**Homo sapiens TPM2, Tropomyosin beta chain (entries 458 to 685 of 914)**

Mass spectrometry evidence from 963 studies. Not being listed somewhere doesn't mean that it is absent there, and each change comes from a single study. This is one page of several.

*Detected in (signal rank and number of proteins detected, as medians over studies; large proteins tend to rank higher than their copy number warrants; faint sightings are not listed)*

  white matter: no. 1500 of 3600 (1 study)
  MDA-MB-231 cells: no. 1700 of 4700 (19 studies, middle half 650 to 3100)
  premotor cortex: no. 1500 of 3700 (1 study)
  MOLT-16 cells: no. 1400 of 3400 (1 study)
  hepatocyte spheroids: no. 1400 of 3200 (1 study)
  colon submucosa/wall: no. 1400 of 3000 (1 study)
  ECRF24 cells: no. 1500 of 3300 (1 study)
  CD3+ T cells: no. 1400 of 3100 (1 study)
  HT-1080 cells: no. 2300 of 8200 (3 studies, 340 to 4900)
  pelvis: no. 1900 of 5400 (1 study)
  CaOV3 cells: no. 1900 of 5000 (1 study)
  ChiPS4 cells: no. 1700 of 3900 (1 study)
  peripheral blood leukemia cells: no. 2000 of 5600 (3 studies, 1500 to 2100)
  ovarian carcinoma: no. 1800 of 4400 (1 study)
  peripheral blood AML blasts: no. 2000 of 5500 (1 study)
  iPSC-derived retinal pigment epithelium: no. 2400 of 7600 (1 study)
  internal thoracic artery endothelial cells: no. 1500 of 3000 (1 study)
  22Rv1 cells: no. 2000 of 5200 (3 studies, 1300 to 3400)
  endothelial cells: no. 1800 of 4300 (1 study)
  fibroblasts (Homo sapiens with human cytomegalovirus): no. 2300 of 6600 (1 study)
  HCC1937 cells: no. 1800 of 4100 (1 study)
  cultured breast cell line: no. 2400 of 6900 (1 study)
  SNU-C5 cells: no. 2500 of 8000 (1 study)
  HEK293 cells: no. 2100 of 5400 (17 studies, middle half 1400 to 3500)
  tumor interstitial fluid: no. 1400 of 2200 (1 study)
  SNU-C5 cells (Homo sapiens with Escherichia coli): no. 2800 of 9100 (1 study)
  dental plaque (microbial community with Homo sapiens): no. 1400 of 2500 (1 study)
  1411H cells: no. 1300 of 2100 (1 study)
  skull bone marrow: no. 1900 of 4300 (1 study)
  143B cells: no. 2000 of 4500 (1 study)
  RPMI 8226 cells: no. 2100 of 4900 (1 study)
  HLE-B3 cells: no. 2000 of 4600 (1 study)
  PSN1 cells: no. 2800 of 8900 (1 study)
  SW480 and SW620 cells: no. 1800 of 3700 (1 study)
  WPMY-1 cells: no. 1700 of 3100 (1 study)
  blood outgrowth endothelial cells: no. 2800 of 8300 (1 study)
  prostate cancer organoids: no. 2600 of 7100 (1 study)
  Expi293F cells: no. 1800 of 3400 (1 study)
  kidney tubulointerstitium: no. 2500 of 6800 (1 study)
  SCaBER cells: no. 2300 of 5400 (1 study)
  medulloblastoma: no. 2600 of 7200 (1 study)
  CCRF-CEM cells: no. 1900 of 3600 (1 study)
  cervical squamous cell carcinoma cells: no. 2500 of 6300 (1 study)
  LS174T cells: no. 2100 of 4700 (2 studies, 1000 to 3300)
  SK-MEL-147 cells: no. 2800 of 8000 (1 study)
  KM12 cells: no. 2300 of 5500 (2 studies, 1900 to 2700)
  naive pluripotent stem cells: no. 2100 of 4300 (1 study)
  MDA-MB-415 cells: no. 2000 of 4000 (1 study)
  microglia: no. 2700 of 7200 (1 study)
  Ramos cells: no. 2600 of 6800 (1 study)
  WaGa cells (Homo sapiens with Merkel cell polyomavirus): no. 2000 of 4200 (1 study)
  Caki-2 cells: no. 1800 of 3300 (1 study)
  THP-1 macrophages: no. 2400 of 5500 (5 studies, 340 to 3400)
  bone marrow plasma cells: no. 1700 of 2800 (1 study)
  HFE145 cells: no. 1600 of 2400 (1 study)
  hepatic progenitor cells: no. 1800 of 3400 (1 study)
  LNCaP cells: no. 2600 of 6400 (2 studies, 990 to 4100)
  epidermal keratinocytes: no. 1600 of 2600 (2 studies, 720 to 2500)
  SW1463 cells: no. 3000 of 8600 (1 study)
  iPSC-derived astrocytes (Homo sapiens with JC polyomavirus): no. 2800 of 7600 (1 study)
  iPSC-derived cardiomyocyte differentiation culture: no. 2100 of 4400 (1 study)
  iPSC-derived midbrain progenitor cells: no. 2600 of 6700 (1 study)
  diffuse intrinsic pontine glioma cells: no. 1900 of 3300 (1 study)
  sperm: no. 2400 of 5000 (1 study)
  OMM2.3 cells: no. 1900 of 3300 (1 study)
  memory T cells: no. 2500 of 5500 (1 study)
  bronchial epithelial cells (Homo sapiens with Severe acute respiratory syndrome coronavirus 2): no. 2500 of 5400 (1 study)
  OE33 cells: no. 2300 of 4600 (2 studies, 2100 to 2600)
  AML cells: no. 2700 of 6000 (1 study)
  Caco-2 cells (Homo sapiens with Severe acute respiratory syndrome coronavirus 2): no. 2400 of 4900 (1 study)
  bronchial epithelial cells (Homo sapiens with Severe acute respiratory syndrome-related coronavirus): no. 2600 of 5400 (1 study)
  craniopharyngioma: no. 2100 of 3600 (1 study)
  cultured cancer cells: no. 3200 of 8300 (1 study)
  OVSAHO cells: no. 2500 of 5000 (1 study)
  A2780 cells: no. 2800 of 6100 (4 studies, 360 to 3700)
  SW620 cells: no. 2900 of 6700 (4 studies, 1200 to 4600)
  retina: no. 2300 of 4100 (2 studies, 410 to 4200)
  BeWo b30 cells: no. 2100 of 3400 (1 study)
  HAP1 cells: no. 3100 of 7100 (6 studies, 1200 to 4600)
  prostate cancer cells: no. 3600 of 9600 (1 study)
  bronchial epithelial cells: no. 2700 of 5500 (1 study)
  patient-derived tumoroids: no. 3000 of 6600 (1 study)
  THP-1 cells (Homo sapiens with Semliki Forest virus): no. 2600 of 4900 (1 study)
  paraganglioma: no. 2200 of 3500 (1 study)
  colorectal cancer organoid cells: no. 2600 of 4700 (2 studies, 2100 to 3200)
  DLD-1 cells: no. 2900 of 5600 (4 studies, 1700 to 3900)
  A-498 cells: no. 2800 of 5300 (2 studies, 1600 to 4000)
  pluripotent stem cell-derived neurons: no. 2500 of 4100 (1 study)
  stratum corneum: no. 2300 of 3500 (1 study)
  perirhinal cortex: no. 2800 of 4900 (1 study)
  articular chondrocytes: no. 3400 of 7200 (1 study)
  prefrontal cortex: no. 3700 of 8500 (1 study)
  induced hepatocytes: no. 3000 of 5900 (1 study)
  Huh7 cells (Homo sapiens with Severe acute respiratory syndrome coronavirus 2): no. 3100 of 5900 (2 studies, 1400 to 4800)
  SCC13 cells: no. 2600 of 4400 (1 study)
  NT2-D1 cells: no. 2800 of 4800 (1 study)
  telencephalic organoids: no. 3100 of 5900 (1 study)
  iPSC-derived neuronal cells: no. 3500 of 7600 (1 study)
  substantia nigra: no. 2900 of 5000 (2 studies, 2700 to 3200)
  endothelial colony forming cells: no. 3800 of 8300 (1 study)
  K029A cells: no. 3400 of 6600 (1 study)
  MDA-MB-468 cells: no. 3900 of 8200 (2 studies, 3600 to 4100)
  placenta barrier model: no. 3600 of 7000 (1 study)
  fibroblasts (Homo sapiens with Human betaherpesvirus 5): no. 3600 of 6900 (1 study)
  Huh1 cells: no. 3400 of 5900 (2 studies, 2100 to 4700)
  trophectoderm-like cells: no. 4100 of 8600 (1 study)
  THP-1 cells: no. 3200 of 5100 (3 studies, 1700 to 4200)
  neutrophils: no. 3200 of 5000 (1 study)
  K562 cells: no. 3700 of 6900 (4 studies, 940 to 5900)
  PC-3 cells: no. 3600 of 6400 (3 studies, 2200 to 3900)
  Burkitt lymphoma tumor: no. 3200 of 4900 (1 study)
  TIG-3 cells: no. 3800 of 6700 (1 study)
  HCCLM3 cells: no. 3600 of 5800 (1 study)
  temporal cortex: no. 3500 of 5300 (1 study)
  pelvis bone marrow: no. 3500 of 5500 (1 study)
  naive T cells: no. 3500 of 5400 (1 study)
  THP-1 macrophages (Homo sapiens with Vaccinia virus): no. 4100 of 7200 (1 study)
  QBI-293 cells: no. 4100 of 7000 (1 study)
  CA1 region of hippocampus: no. 3600 of 5300 (1 study)
  iPS cells: no. 4200 of 7100 (2 studies, 2500 to 5800)
  HMy2.C1R cells: no. 4400 of 7700 (1 study)
  MEL202 R625G-DEG cells: no. 4500 of 7900 (1 study)
  intestinal organoid monolayers (Homo sapiens with microbial community): no. 4000 of 6300 (1 study)
  cerebral cortex: no. 3800 of 5500 (1 study)
  intestinal organoid monolayers: no. 4100 of 6300 (1 study)
  KM12L4a cells: no. 3900 of 5600 (1 study)
  mobilized peripheral blood CD34+ cells: no. 4800 of 8300 (1 study)
  KM12SM cells: no. 4300 of 6700 (1 study)
  U-87 MG cells: no. 4500 of 7400 (1 study)
  MRC-5 cells (Homo sapiens with Simian adenovirus Y25 with Severe acute respiratory syndrome coronavirus 2): no. 4100 of 5900 (1 study)
  KM12C cells: no. 4400 of 6800 (1 study)
  KBM-7 cells: no. 4600 of 7500 (1 study)
  NALM-6 cells: no. 4800 of 8100 (1 study)
  N/TERT-1 keratinocytes: no. 4500 of 6900 (1 study)
  TEX cells: no. 4400 of 6800 (1 study)
  renal proximal tubular epithelial cells: no. 4800 of 7500 (1 study)
  renal proximal tubular epithelial cells (Homo sapiens with BK polyomavirus): no. 4800 of 7500 (1 study)
  LS180 cells: no. 5800 of 11000 (1 study)

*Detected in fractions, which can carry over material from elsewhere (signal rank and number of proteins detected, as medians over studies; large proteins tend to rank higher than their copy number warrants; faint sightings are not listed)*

  endothelial cell-pericyte junctions, cell-cell junctions: no. 8 of 630 (1 study)
  liver, RIPA-insoluble fraction: no. 35 of 1600 (1 study)
  H1650 cells, culture medium: no. 28 of 730 (1 study)
  stomach, ultrafiltrate below 10 kDa: no. 54 of 1700 (1 study)
  skeletal muscle, mitochondria-enriched fraction: no. 44 of 1100 (1 study)
  myotubes, culture medium: no. 76 of 2500 (1 study)
  mesenchymal progenitors, culture medium: no. 26 of 190 (1 study)
  cardiac fibroblasts, culture medium: no. 29 of 160 (1 study)
  bone marrow mesenchymal stromal cells, culture medium: no. 39 of 290 (1 study)
  pancreatic stellate cells, culture medium: no. 110 of 2100 (1 study)
  palmar fascia, culture medium: no. 28 of 140 (1 study)
  A549 cells, culture medium: no. 130 of 2900 (2 studies, 120 to 140)
  HBEC34-KT cells, culture medium: no. 210 of 5000 (1 study)
  cerebral cortex, microvessels: no. 230 of 6100 (1 study)
  vascular smooth muscle cells, extracellular matrix: no. 64 of 480 (1 study)
  iPSC-derived cardiac fibroblast matrix, decellularized extracellular matrix: no. 220 of 5700 (1 study)
  BJ fibroblasts, protein aggregates: no. 120 of 1500 (1 study)
  podocytes, integrin adhesion complexes: no. 57 of 320 (1 study)
  ASC52telo cells, extracellular vesicles: no. 200 of 3700 (1 study)
  placenta, culture medium: no. 74 of 490 (1 study)
  CD4+ T cells, cell surface: no. 70 of 420 (1 study)
  iPSC-derived cardiomyocytes, culture medium: no. 140 of 1500 (1 study)
  H1703 cells, culture medium: no. 120 of 1100 (1 study)
  brain microvascular endothelial cells, extracellular vesicles: no. 210 of 2900 (1 study)
  glioblastoma cells, culture medium: no. 210 of 2400 (1 study)
  dermal fibroblasts, culture medium: no. 170 of 1500 (2 studies, 100 to 230)
  trophectoderm stem cells, extracellular vesicles: no. 210 of 2300 (1 study)
  aorta, anion exchange early peak: no. 150 of 1200 (1 study)
  MIA PaCa-2 cells, culture medium: no. 230 of 2500 (1 study)
  liver, mitochondria: no. 100 of 480 (1 study)
  liver, RIPA-soluble fraction: no. 230 of 2200 (1 study)
  atherosclerotic plaque, culture medium: no. 110 of 470 (1 study)
  IMR-90 cells, soluble fraction: no. 420 of 7100 (1 study)
  placenta, extracellular matrix: no. 170 of 1100 (1 study)
  U2OS cells, nucleus: no. 210 of 1600 (1 study)
  fibroblasts, culture medium: no. 100 of 400 (1 study)
  red blood cells, membranes: no. 120 of 440 (1 study)
  A549 cells, late endosomes (Homo sapiens with Influenza A virus): no. 480 of 7200 (1 study)
  platelets, extracellular vesicles: no. 160 of 810 (1 study)
  carotid atherosclerotic plaque, extracellular vesicles: no. 190 of 980 (2 studies, 180 to 190)
  breast, extracellular matrix: no. 140 of 540 (1 study)
  RPE1 cells, DNA-protein cross-links: no. 300 of 2200 (1 study)
  MHCC97L cells, culture medium: no. 220 of 1100 (1 study)
  A549 cells, nucleus: no. 260 of 1500 (1 study)
  AC16 cells, extracellular vesicles: no. 310 of 2000 (1 study)
  keratinocytes, culture medium: no. 280 of 1600 (1 study)
  SW1573 cells, culture medium: no. 220 of 970 (1 study)
  BxPC-3 cells, culture medium: no. 370 of 2600 (1 study)
  pancreatic ductal adenocarcinoma cells, secretome: no. 410 of 3100 (1 study)
  16HBE14o- cells, microvesicles: no. 470 of 3800 (1 study)
  MRC-5 cells, membranes: no. 230 of 870 (1 study)
  aortic valve, extracellular vesicles: no. 240 of 900 (1 study)
  HUVEC, culture medium: no. 440 of 3100 (1 study)
  trophectoderm stem cells, cell surface: no. 260 of 1000 (1 study)
  PANC-1 cells, culture medium: no. 430 of 2800 (1 study)
  breast cancer cell lines, culture medium: no. 320 of 1500 (1 study)
  leukocyte- and platelet-rich fibrin, culture medium: no. 250 of 900 (1 study)
  N/TERT keratinocytes, cell surface: no. 450 of 2800 (1 study)
  WI-26 fibroblasts, culture medium: no. 390 of 2000 (1 study)
  HD-MB03 cells, nucleus: no. 400 of 2200 (1 study)
  foreskin fibroblasts, nucleus: no. 650 of 4500 (1 study)
  stem cells from human exfoliated deciduous teeth, culture medium: no. 470 of 2100 (1 study)
  fibroblasts, cytosol: no. 800 of 6100 (1 study)
  16HBE14o- cells, microvesicles (Homo sapiens with Mycobacteroides abscessus): no. 690 of 4500 (1 study)
  fibroblasts, cytosol (Homo sapiens with Murine respirovirus): no. 810 of 5900 (1 study)
  MDS-L cells, nucleus: no. 540 of 2400 (1 study)
  Huh7 cells, cytoplasm: no. 860 of 5700 (1 study)
  cancer-associated fibroblasts, culture medium: no. 770 of 4100 (1 study)
  LS1034 cells, culture medium: no. 930 of 5700 (1 study)
  MCF-7 cells, extracellular vesicles: no. 560 of 2000 (1 study)
  mesenchymal stromal cells, extracellular vesicles: no. 590 of 2200 (1 study)
  appendix, lysosome-enriched fraction: no. 590 of 2100 (1 study)
  HCT116 cells, culture medium: no. 700 of 2500 (1 study)
  lung cancer cell lines, culture medium: no. 940 of 4100 (1 study)
  foreskin fibroblasts, cytoplasm: no. 1100 of 5900 (1 study)
  U2OS cells, mitochondria-enriched membranes: no. 970 of 3900 (1 study)
  iPSC-derived astrocytes, culture medium: no. 940 of 3100 (1 study)
  retina, RIPA buffer extract: no. 1200 of 4600 (1 study)
  retina, lysis buffer extract: no. 1100 of 4400 (1 study)
  engineered vascular tissue, ECM-enriched extract (guanidine): no. 1500 of 7800 (1 study)
  NBL-S cells, plasma membrane: no. 1300 of 4800 (1 study)
  NGP cells, plasma membrane: no. 1600 of 5500 (1 study)

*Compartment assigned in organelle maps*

  cytosol: U2OS cells, SGBS preadipocytes, CFBE41o- cells, A549 cells

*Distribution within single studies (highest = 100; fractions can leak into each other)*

  soft tissue cancer cell lines 100, central nervous system cancer cell lines 72, bone cancer cell lines 58, pleura cancer cell lines 55, down to prostate cancer cell lines 16
  HCC1569 cells 100, BT-549 cells 82, HCC70 cells 56, SK-BR-3 cells 23, down to LCC2 cells 15
  CAL-51 cells 100, SUM149PT cells 64, HCC1143 cells 58, HCC38 cells 45, down to T47D cells 11
  hepatic stellate cells 100, liver sinusoidal endothelial cells 3
  foreskin fibroblasts 100, embryoid bodies 54, induced pluripotent stem cells 29
  induced pluripotent stem cells 100, HT-29 cells 46, RKO cells 37
  foreskin fibroblasts 100, embryoid bodies 39, embryonic stem cells 26